Importin 7 (IPO7), Equus caballus

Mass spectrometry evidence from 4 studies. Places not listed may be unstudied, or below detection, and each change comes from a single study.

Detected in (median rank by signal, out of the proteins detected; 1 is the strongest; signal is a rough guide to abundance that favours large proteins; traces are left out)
- myofibroblasts — no. 400 of 3200 (1 study)
- deep digital flexor tendon — no. 1700 of 3900 (1 study)
- left atrium — no. 1900 of 4500 (1 study)
- right atrium — no. 2100 of 4800 (1 study)
- right ventricle — no. 2100 of 4600 (1 study)
- left ventricle — no. 2100 of 4500 (1 study)
- common digital extensor tendon — no. 1900 of 3800 (1 study)
- articular cartilage — no. 1900 of 3000 (1 study)
- superficial digital flexor tendon — no. 2400 of 4600 (1 study)